**GK (glycerol kinase) in Sus scrofa**

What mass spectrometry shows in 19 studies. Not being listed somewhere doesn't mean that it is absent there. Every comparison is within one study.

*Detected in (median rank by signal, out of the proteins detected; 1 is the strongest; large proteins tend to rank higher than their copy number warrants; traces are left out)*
- ileal contents  rank 38 of 270 (1 study)
- kidney  rank 190 of 3300 (1 study)
- sperm  rank 390 of 1700 (1 study)
- liver  rank 930 of 3700 (2 studies, 880 to 980)
- sperm  rank 680 of 1800 (1 study)
- heart  rank 630 of 1400 (1 study)
- jejunum  rank 1100 of 3500 (1 study)
- anterior pituitary cells  rank 1500 of 6400 (1 study)
- heart  rank 1100 of 2400 (1 study)
- right atrium  rank 1700 of 5200 (1 study)
- right ventricle  rank 2000 of 5000 (1 study)
- left atrium  rank 2100 of 5200 (1 study)
- left ventricle  rank 2100 of 5000 (1 study)
- pituitary gland  rank 2500 of 6400 (1 study)
- ileum  rank 1800 of 3300 (1 study)
- caudate nucleus  rank 2300 of 5100 (1 study)
- lung  rank 2700 of 6100 (1 study)
- granulosa cells  rank 2300 of 4300 (1 study)
- heart left ventricle  rank 2200 of 3500 (1 study)
- endometrium  rank 2800 of 5100 (1 study)

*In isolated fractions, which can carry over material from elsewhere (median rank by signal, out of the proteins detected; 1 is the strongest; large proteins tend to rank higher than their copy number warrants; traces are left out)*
- kidney, cytosol  rank 90 of 1600 (1 study)

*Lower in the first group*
- 240 days vs 60 days of age — backfat of Ningxiang barrow pigs — 1.3-fold (n=3)
- 360 days vs 60 days of age — backfat of Ningxiang barrow pigs — 1.3-fold (n=3)